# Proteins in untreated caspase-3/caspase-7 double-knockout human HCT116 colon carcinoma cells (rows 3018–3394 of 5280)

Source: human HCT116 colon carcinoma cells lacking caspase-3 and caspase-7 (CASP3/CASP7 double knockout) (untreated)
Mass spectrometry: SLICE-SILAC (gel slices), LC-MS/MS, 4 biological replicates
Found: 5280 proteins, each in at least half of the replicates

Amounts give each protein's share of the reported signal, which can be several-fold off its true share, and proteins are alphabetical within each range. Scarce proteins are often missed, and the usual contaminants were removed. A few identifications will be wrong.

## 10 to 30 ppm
AAGAB (Alpha- and gamma-adaptin-binding protein p34); ABLIM1 (Actin-binding LIM protein 1); ACBD6 (Acyl-CoA-binding domain-containing protein 6); ADA (Adenosine deaminase); ADPGK (ADP-dependent glucokinase); AGPAT5 (1-acyl-sn-glycerol-3-phosphate acyltransferase epsilon); AIF1L (Allograft inflammatory factor 1-like); AK6 (Adenylate kinase isoenzyme 6); ANAPC1 (Anaphase-promoting complex subunit 1); ANKRD28 (Serine/threonine-protein phosphatase 6 regulatory ankyrin repeat subunit A); AP2S1 (AP-2 complex subunit sigma); APOBEC3G (DNA dC->dU-editing enzyme APOBEC-3G); ARFGEF2 (Brefeldin A-inhibited guanine nucleotide-exchange protein 2); ARHGAP12 (Rho GTPase-activating protein 12); ARHGAP29 (Rho GTPase-activating protein 29); ARID4B (AT-rich interactive domain-containing protein 4B); ARIH2 (E3 ubiquitin-protein ligase ARIH2).
ARL2BP (ADP-ribosylation factor-like protein 2-binding protein); ARMC10 (Armadillo repeat-containing protein 10); ASCC1 (Activating signal cointegrator 1 complex subunit 1); ASRGL1 (Isoaspartyl peptidase/L-asparaginase); ATAD3B (ATPase family AAA domain-containing protein 3B); ATE1 (Arginyl-tRNA--protein transferase 1); ATG16L1 (Autophagy-related protein 16-1); ATP2C1 (Calcium-transporting ATPase type 2C member 1); ATP5ME (ATP synthase F(0) complex subunit e, mitochondrial); AUP1 (Lipid droplet-regulating VLDL assembly factor AUP1); BABAM2 (BRISC and BRCA1-A complex member 2); BAG5 (BAG family molecular chaperone regulator 5); BCR (Breakpoint cluster region protein); BRD4 (Bromodomain-containing protein 4); C9orf78 (Splicing factor C9orf78); CAMK2D (Calcium/calmodulin-dependent protein kinase type II subunit delta); CAPN7 (Calpain-7).
CARS2 (Probable cysteine--tRNA ligase, mitochondrial); CASP6 (Caspase-6); CCDC12 (Coiled-coil domain-containing protein 12); CCDC127 (Coiled-coil domain-containing protein 127); CCDC134 (Coiled-coil domain-containing protein 134); CCDC43 (Coiled-coil domain-containing protein 43); CCDC93 (Coiled-coil domain-containing protein 93); CCND1 (G1/S-specific cyclin-D1); CDC34 (Ubiquitin-conjugating enzyme E2 R1); CDC37L1 (Hsp90 co-chaperone Cdc37-like 1); CDC42BPA (Serine/threonine-protein kinase MRCK alpha); CDCA8 (Borealin); CDYL (Chromodomain Y-like protein); CENPV (Centromere protein V); CHTOP (Chromatin target of PRMT1 protein); CLDN4 (Claudin-4); CLIP2 (CAP-Gly domain-containing linker protein 2).
CLMN (Calmin); CNOT9 (CCR4-NOT transcription complex subunit 9); COG1 (Conserved oligomeric Golgi complex subunit 1); COMMD3-BMI1 (Polycomb complex protein BMI-1); COQ9 (Ubiquinone biosynthesis protein COQ9, mitochondrial); COX17 (Cytochrome c oxidase copper chaperone); CPNE2 (Copine-2); CPS1 (Carbamoyl-phosphate synthase [ammonia], mitochondrial); CRTAP (Cartilage-associated protein); CWC15 (Spliceosome-associated protein CWC15 homolog); DCP1A (mRNA-decapping enzyme 1A); DCUN1D1 (DCN1-like protein 1); DDHD1 (Phospholipase DDHD1); DDX49 (Probable ATP-dependent RNA helicase DDX49); DHX32 (Putative pre-mRNA-splicing factor ATP-dependent RNA helicase DHX32); DHX36 (ATP-dependent DNA/RNA helicase DHX36); DMAP1 (DNA methyltransferase 1-associated protein 1).
DNAJB12 (DnaJ homolog subfamily B member 12); DNAJC19 (Mitochondrial import inner membrane translocase subunit TIM14); DNAJC21 (DnaJ homolog subfamily C member 21); DNMBP (Dynamin-binding protein); DOCK9 (Dedicator of cytokinesis protein 9); DPH2 (2-(3-amino-3-carboxypropyl)histidine synthase subunit 2); DSCC1 (Sister chromatid cohesion protein DCC1); EHMT1 (Histone-lysine N-methyltransferase EHMT1); EIF2B3 (Translation initiation factor eIF2B subunit gamma); EIF4E2 (Eukaryotic translation initiation factor 4E type 2); ERCC3 (General transcription and DNA repair factor IIH helicase/translocase subunit XPB); ESRP2 (Epithelial splicing regulatory protein 2); ETNK1 (Ethanolamine kinase 1); EXOC3 (Exocyst complex component 3); EYA3 (Protein phosphatase EYA3); FAH (Fumarylacetoacetase); FLAD1 (FAD synthase).
FOCAD (Focadhesin); FUCA1 (Tissue alpha-L-fucosidase); GADD45GIP1 (Large ribosomal subunit protein mL64); GAK (Cyclin-G-associated kinase); GCC2 (GRIP and coiled-coil domain-containing protein 2); GDF15 (Growth/differentiation factor 15); GGA1 (ADP-ribosylation factor-binding protein GGA1); GID8 (Glucose-induced degradation protein 8 homolog); GM2A (Ganglioside GM2 activator); GNAQ (Guanine nucleotide-binding protein G(q) subunit alpha); GOLGA1 (Golgin subfamily A member 1); GSTT2B/GSTT2 (Glutathione S-transferase theta-2B); H2AC1/H2AX/H2AC21 (Histone H2A type 1-A); HERC4 (Probable E3 ubiquitin-protein ligase HERC4); HID1 (Protein HID1); HIF1AN (Hypoxia-inducible factor 1-alpha inhibitor); HMOX1 (Heme oxygenase 1).
HPF1 (Histone PARylation factor 1); IBA57 (Iron-sulfur cluster assembly factor IBA57, mitochondrial); IKBIP (Inhibitor of nuclear factor kappa-B kinase-interacting protein); INF2 (Inverted formin-2); INPP4B (Inositol polyphosphate 4-phosphatase type II); INTS4 (Integrator complex subunit 4); INTS7 (Integrator complex subunit 7); INTS9 (Integrator complex subunit 9); IQGAP2 (Ras GTPase-activating-like protein IQGAP2); IREB2 (Iron-responsive element-binding protein 2); ISY1 (Pre-mRNA-splicing factor ISY1 homolog); ITCH (E3 ubiquitin-protein ligase Itchy homolog); KIAA2013 (Uncharacterized protein KIAA2013); KIF1C (Kinesin-like protein KIF1C); KIF20A (Kinesin-like protein KIF20A); KIF23 (Kinesin-like protein KIF23); KNTC1 (Kinetochore-associated protein 1).
KYAT3 (Kynurenine--oxoglutarate transaminase 3); LEMD2 (LEM domain-containing protein 2); LLGL1 (Lethal(2) giant larvae protein homolog 1); LRRFIP2 (Leucine-rich repeat flightless-interacting protein 2); LSM1 (U6 snRNA-associated Sm-like protein LSm1); LSM6 (U6 snRNA-associated Sm-like protein LSm6); LSM7 (U6 snRNA-associated Sm-like protein LSm7); LYN (Tyrosine-protein kinase Lyn); MAPRE2 (Microtubule-associated protein RP/EB family member 2); MARCHF5 (E3 ubiquitin-protein ligase MARCHF5); MBOAT7 (Membrane-bound acylglycerophosphatidylinositol O-acyltransferase MBOAT7); METTL5 (rRNA N(6)-adenosine-methyltransferase METTL5); MIEN1 (Migration and invasion enhancer 1); MLST8 (Target of rapamycin complex subunit LST8); MMTAG2 (Multiple myeloma tumor-associated protein 2); MNAT1 (CDK-activating kinase assembly factor MAT1); MORC2 (ATPase MORC2).
MRE11 (Double-strand break repair protein MRE11); MROH1 (Maestro heat-like repeat-containing protein family member 1); MRPL20 (Large ribosomal subunit protein bL20m); MRPL30 (Large ribosomal subunit protein uL30m); MRPL53 (Large ribosomal subunit protein mL53); MRPL9 (Large ribosomal subunit protein bL9m); MRPS12 (Small ribosomal subunit protein uS12m); MRPS33 (Small ribosomal subunit protein mS33); MTCH1 (Mitochondrial carrier homolog 1); NAA35 (N-alpha-acetyltransferase 35, NatC auxiliary subunit); NACC1 (Nucleus accumbens-associated protein 1); NCEH1 (Neutral cholesterol ester hydrolase 1); NCS1 (Neuronal calcium sensor 1); NDUFA11 (NADH dehydrogenase [ubiquinone] 1 alpha subcomplex subunit 11); NT5DC2 (5'-nucleotidase domain-containing protein 2); NUB1 (NEDD8 ultimate buster 1); NUCB2 (Nucleobindin-2).
OTUD4 (OTU domain-containing protein 4); OXSM (3-oxoacyl-[acyl-carrier-protein] synthase, mitochondrial); PAK1 (Serine/threonine-protein kinase PAK 1); PAM16 (Mitochondrial import inner membrane translocase subunit TIM16); PAPSS2 (Bifunctional 3'-phosphoadenosine 5'-phosphosulfate synthase 2); PCDH11Y/PCDH11X (Protocadherin-11 Y-linked); PCF11 (Pre-mRNA cleavage complex 2 protein Pcf11); PDXP (Chronophin); PEF1 (Peflin); PEX5 (Peroxisomal targeting signal 1 receptor); PFKFB2 (6-phosphofructo-2-kinase/fructose-2,6-bisphosphatase 2); PI4KA (Phosphatidylinositol 4-kinase alpha); PLD3 (5'-3' exonuclease PLD3); POLB (DNA polymerase beta); POLR3B (DNA-directed RNA polymerase III subunit RPC2); POLR3C (DNA-directed RNA polymerase III subunit RPC3); POM121C/POM121 (Nuclear envelope pore membrane protein POM 121C).
PPAN (Suppressor of SWI4 1 homolog); PPIC (Peptidyl-prolyl cis-trans isomerase C); PPIL2 (RING-type E3 ubiquitin-protein ligase PPIL2); PPP4R2 (Serine/threonine-protein phosphatase 4 regulatory subunit 2); PPP6R1 (Serine/threonine-protein phosphatase 6 regulatory subunit 1); PRCP (Lysosomal Pro-X carboxypeptidase); PREPL (Prolyl endopeptidase-like); PRPF38B (Pre-mRNA-splicing factor 38B); QRICH1 (Transcriptional regulator QRICH1); QTRT2 (Queuine tRNA-ribosyltransferase accessory subunit 2); RABL3 (Rab-like protein 3); RAP2C (Ras-related protein Rap-2c); RBM5 (RNA-binding protein 5); RBM6 (RNA-binding protein 6); RICTOR (Rapamycin-insensitive companion of mTOR); RINT1 (RAD50-interacting protein 1); RNASEH2A (Ribonuclease H2 subunit A).
RPAP1 (RNA polymerase II-associated protein 1); RPP25L (Ribonuclease P protein subunit p25-like protein); RPUSD2 (Pseudouridylate synthase RPUSD2); RRP36 (Ribosomal RNA processing protein 36 homolog); RTF1 (RNA polymerase-associated protein RTF1 homolog); S100A2 (S100 calcium binding protein A2); SCLY (Selenocysteine lyase); SCRN2 (Secernin-2); SDF4 (45 kDa calcium-binding protein); SEC62 (Translocation protein SEC62); SEL1L (Protein sel-1 homolog 1); SELENOF (Selenoprotein F); SELENOS (Selenoprotein S); SEPTIN8 (Septin-8); SETD7 (Histone-lysine N-methyltransferase SETD7); SFSWAP (Splicing factor, suppressor of white-apricot homolog); SH2D4A (SH2 domain-containing protein 4A).
SH3BP1 (SH3 domain-binding protein 1); SLC12A2 (Solute carrier family 12 member 2); SLC25A12 (Electrogenic aspartate/glutamate antiporter SLC25A12, mitochondrial); SLC27A2 (Long-chain fatty acid transport protein 2); SLC39A7 (Zinc transporter SLC39A7); SLIT1 (Slit homolog 1 protein); SMAD2 (Mothers against decapentaplegic homolog 2); SMC5 (Structural maintenance of chromosomes protein 5); SMG1 (Serine/threonine-protein kinase SMG1); SMYD3 (Histone-lysine N-methyltransferase SMYD3); SORBS3 (Vinexin); SPAG7 (Sperm-associated antigen 7); SQOR (Sulfide:quinone oxidoreductase, mitochondrial); SREK1 (Splicing regulatory glutamic acid and lysine rich protein 1); SRP19 (Signal recognition particle 19 kDa protein); STAMBP (STAM-binding protein); SVIL (Supervillin).
TAOK1 (Serine/threonine-protein kinase TAO1); TBCC (Tubulin-specific chaperone C); TEX264 (Testis-expressed protein 264); TIMM13 (Mitochondrial import inner membrane translocase subunit Tim13); TJP3 (Tight junction protein ZO-3); TM9SF2 (Transmembrane 9 superfamily member 2); TMED3 (Transmembrane emp24 domain-containing protein 3); TPP1 (Tripeptidyl-peptidase 1); TRAPPC4 (Trafficking protein particle complex subunit 4); TRIP11 (Thyroid receptor-interacting protein 11); TTI2 (TELO2-interacting protein 2); TYMP (Thymidine phosphorylase); UACA (Uveal autoantigen with coiled-coil domains and ankyrin repeats); UBA5 (Ubiquitin-like modifier-activating enzyme 5); UBR1 (E3 ubiquitin-protein ligase UBR1); UBR7 (Putative E3 ubiquitin-protein ligase UBR7); UBXN4 (UBX domain-containing protein 4).
UPF3B (Regulator of nonsense transcripts 3B); UQCC1 (Ubiquinol-cytochrome c reductase complex assembly factor 1); VAV2 (Guanine nucleotide exchange factor VAV2); VPS18 (Vacuolar protein sorting-associated protein 18 homolog); VPS33A (Vacuolar protein sorting-associated protein 33A); WASHC2A/WASHC2C (WASH complex subunit 2A); WASL (Actin nucleation-promoting factor WASL); WDFY1 (WD repeat and FYVE domain-containing protein 1); YES1 (Tyrosine-protein kinase Yes); ZC3H13 (Zinc finger CCCH domain-containing protein 13); ZNF24 (Zinc finger protein 24); ZNF593 (Zinc finger protein 593); ZNRD2 (Protein ZNRD2).

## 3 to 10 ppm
ABT1 (Activator of basal transcription 1); ACAD10 (Acyl-CoA dehydrogenase family member 10); AHR (Aryl hydrocarbon receptor); ALDH6A1 (Methylmalonate-semialdehyde/malonate-semialdehyde dehydrogenase [acylating], mitochondrial); ALG5 (Dolichyl-phosphate beta-glucosyltransferase); APIP (Methylthioribulose-1-phosphate dehydratase); ARG1 (Arginase-1); ARID2 (AT-rich interactive domain-containing protein 2); ARRB1 (Beta-arrestin-1); ASAP1 (Arf-GAP with SH3 domain, ANK repeat and PH domain-containing protein 1); ASCC2 (Activating signal cointegrator 1 complex subunit 2); ASL (Argininosuccinate lyase); BECN1 (Beclin-1); CARD19 (Caspase recruitment domain-containing protein 19).
CARMIL1 (F-actin-uncapping protein LRRC16A); CCDC25 (Coiled-coil domain-containing protein 25); CCS (Copper chaperone for superoxide dismutase); CFDP1 (Craniofacial development protein 1); CHAF1A (Chromatin assembly factor 1 subunit A); CHCHD6 (MICOS complex subunit MIC25); CLASP2 (CLIP-associating protein 2); COL6A1 (Collagen alpha-1(VI) chain); CTDP1 (RNA polymerase II subunit A C-terminal domain phosphatase); CYB5R1 (NADH-cytochrome b5 reductase 1); CYB5R2 (NADH-cytochrome b5 reductase 2); DDA1 (DET1- and DDB1-associated protein 1); DYNLT1 (Dynein light chain Tctex-type 1); EHHADH (Peroxisomal bifunctional enzyme).
ERGIC3 (Endoplasmic reticulum-Golgi intermediate compartment protein 3); ERI3 (ERI1 exoribonuclease 3); EXOSC5 (Exosome complex component RRP46); FAM120B (Constitutive coactivator of peroxisome proliferator-activated receptor gamma); FKBP15 (FK506-binding protein 15); FMC1 (Protein FMC1 homolog); FNBP1L (Formin-binding protein 1-like); FRG1 (Protein FRG1); GINS4 (DNA replication complex GINS protein SLD5); GLB1 (Beta-galactosidase); GRPEL2 (GrpE protein homolog 2, mitochondrial); GTPBP10 (GTP-binding protein 10); HMGN5 (High mobility group nucleosome-binding domain-containing protein 5); HOOK2 (Protein Hook homolog 2).
HUS1 (Checkpoint protein HUS1); IGF2BP3 (Insulin-like growth factor 2 mRNA-binding protein 3); INTS10 (Integrator complex subunit 10); ISCU (Iron-sulfur cluster assembly enzyme ISCU); ITPK1 (Inositol-tetrakisphosphate 1-kinase); KRT7 (Keratin, type II cytoskeletal 7); LAMTOR3 (Ragulator complex protein LAMTOR3); LRRC57 (Leucine-rich repeat-containing protein 57); LYRM4 (LYR motif-containing protein 4); MAN1A1 (Mannosyl-oligosaccharide 1,2-alpha-mannosidase IA); MED1 (Mediator of RNA polymerase II transcription subunit 1); MED14 (Mediator of RNA polymerase II transcription subunit 14); METTL1 (tRNA (guanine-N(7)-)-methyltransferase); MLKL (Mixed lineage kinase domain-like protein).
MLLT1 (Protein ENL); MORF4L2 (Mortality factor 4-like protein 2); MRFAP1 (MORF4 family-associated protein 1); MRPS14 (Small ribosomal subunit protein uS14m); MSMO1 (Methylsterol monooxygenase 1); MTUS1 (Microtubule-associated tumor suppressor 1); MYO9B (Unconventional myosin-IXb); NCAPD3 (Condensin-2 complex subunit D3); NDUFAF4 (NADH dehydrogenase [ubiquinone] 1 alpha subcomplex assembly factor 4); NECAP2 (Adaptin ear-binding coat-associated protein 2); NFKB1 (Nuclear factor NF-kappa-B p105 subunit); NME7 (Nucleoside diphosphate kinase homolog 7); NUF2 (Kinetochore protein Nuf2); NUSAP1 (Nucleolar and spindle-associated protein 1).
PCLAF (PCNA-associated factor); PDCD2 (Programmed cell death protein 2); PDZD8 (PDZ domain-containing protein 8); PHF23 (PHD finger protein 23); PIGS (GPI-anchor transamidase component PIGS); PIK3R2 (Phosphatidylinositol 3-kinase regulatory subunit beta); PKP1 (Plakophilin-1); POLR3E (DNA-directed RNA polymerase III subunit RPC5); PSME3IP1 (PSME3-interacting protein); QPCTL (Glutaminyl-peptide cyclotransferase-like protein); RAB35 (Ras-related protein Rab-35); RBM27 (RNA-binding protein 27); RCC1L (RCC1-like G exchanging factor-like protein); RCOR1 (REST corepressor 1).
RDH14 (Retinol dehydrogenase 14); REXO4 (RNA exonuclease 4); RIPK2 (Receptor-interacting serine/threonine-protein kinase 2); SCAF11 (Protein SCAF11); SCAF4 (SR-related and CTD-associated factor 4); SCAMP1 (Secretory carrier-associated membrane protein 1); SCAMP3 (Secretory carrier-associated membrane protein 3); SFXN4 (Sideroflexin-4); SLAIN2 (SLAIN motif-containing protein 2); SLC25A32 (Solute carrier family 25 member 32); SLC30A7 (Zinc transporter 7); SNAPIN (SNARE-associated protein Snapin); SOX9 (Transcription factor SOX-9); SRBD1 (S1 RNA-binding domain-containing protein 1).
SSH3 (Protein phosphatase Slingshot homolog 3); STAM2 (Signal transducing adapter molecule 2); STRIP1/STRIP2 (Striatin-interacting protein 1); STXBP3 (Syntaxin-binding protein 3); SUOX (Sulfite oxidase, mitochondrial); TACC3 (Transforming acidic coiled-coil-containing protein 3); THOC7 (THO complex subunit 7); THYN1 (Thymocyte nuclear protein 1); TIMM23/TIMM23B (Mitochondrial import inner membrane translocase subunit Tim23); TIMM9 (Mitochondrial import inner membrane translocase subunit Tim9); TOMM6 (Mitochondrial import receptor subunit TOM6 homolog); TRIM16 (Tripartite motif-containing protein 16); TRIM56 (E3 ubiquitin-protein ligase TRIM56); TRIP4 (Activating signal cointegrator 1).
TRMT6 (tRNA (adenine(58)-N(1))-methyltransferase non-catalytic subunit TRM6); TSSC4 (U5 small nuclear ribonucleoprotein TSSC4); TUBB8 (Tubulin beta-8 chain); UBE2R2 (Ubiquitin-conjugating enzyme E2 R2); UBR2 (E3 ubiquitin-protein ligase UBR2); UTP23 (rRNA-processing protein UTP23 homolog); VAMP8 (Vesicle-associated membrane protein 8); VPS35L (VPS35 endosomal protein-sorting factor-like); VPS37A (Vacuolar protein sorting-associated protein 37A); VTI1A (Vesicle transport through interaction with t-SNAREs homolog 1A); XPC (DNA repair protein complementing XP-C cells); ZC3H18 (Zinc finger CCCH domain-containing protein 18); ZMYM3 (Zinc finger MYM-type protein 3); ZMYM4 (Zinc finger MYM-type protein 4).